# Bos taurus Retinol-binding protein 4 (RBP4)

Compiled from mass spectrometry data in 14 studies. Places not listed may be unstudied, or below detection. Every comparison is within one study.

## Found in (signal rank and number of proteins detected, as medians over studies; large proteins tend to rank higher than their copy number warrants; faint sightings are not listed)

• vitreous humor [no. 36 of 1200 (1 study)]
• blood serum [no. 35 of 400 (1 study)]
• blood plasma [no. 86 of 220 (2 studies, 85 to 87)]
• anterior pituitary [no. 460 of 3800 (1 study)]
• corpus luteum [no. 360 of 1700 (1 study)]
• kidney [no. 670 of 5200 (1 study)]
• submandibular gland [no. 570 of 3100 (1 study)]
• cottage cheese (microbial community with Bos taurus) [no. 490 of 700 (1 study)]
• cumulus cells [no. 1100 of 2100 (1 study)]
• testis [no. 2400 of 4400 (1 study)]

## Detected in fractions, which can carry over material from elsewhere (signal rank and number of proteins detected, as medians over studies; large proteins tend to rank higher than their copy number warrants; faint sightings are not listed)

• fetal bovine serum, small extracellular vesicles [no. 110 of 800 (1 study)]
• liver, membranes [no. 290 of 1000 (1 study)]
• blood serum, filter-retained particles [no. 300 of 1100 (1 study)]

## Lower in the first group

• small extracellular vesicles isolated by ultracentrifugation from foetal bovine serum; heat inactivation after EV depletion vs no heat inactivation: 2.6-fold (n=3)
• small extracellular vesicles isolated by ultracentrifugation from foetal bovine serum; heat inactivation after EV depletion vs heat inactivation before EV depletion: 3.3-fold (n=3)